## tuf1, Elongation factor Tu, Pseudomonas aeruginosa

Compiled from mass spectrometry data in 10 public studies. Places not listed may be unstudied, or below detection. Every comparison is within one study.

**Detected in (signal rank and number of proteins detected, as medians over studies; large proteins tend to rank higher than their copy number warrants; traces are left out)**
cultured cells  rank 2 of 2400 (9 studies)
pellicle biofilm  rank 55 of 1800 (1 study)

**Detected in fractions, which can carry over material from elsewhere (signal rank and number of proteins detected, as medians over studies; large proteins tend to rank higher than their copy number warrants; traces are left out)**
cultured cells, polyphosphate granule-enriched pellet  rank 13 of 720 (1 study)

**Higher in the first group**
nutrient-replete growth vs 48 h nitrogen starvation — Pseudomonas aeruginosa UCBPP-PA14 cells in MOPS minimal medium — 1.8× (n=4)

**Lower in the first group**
6 h vs 1 h of growth — Pseudomonas aeruginosa PA14 liquid cultures — 1.6× (n=4)
10 h vs 1 h of growth — Pseudomonas aeruginosa PA14 liquid cultures — 1.6× (n=4)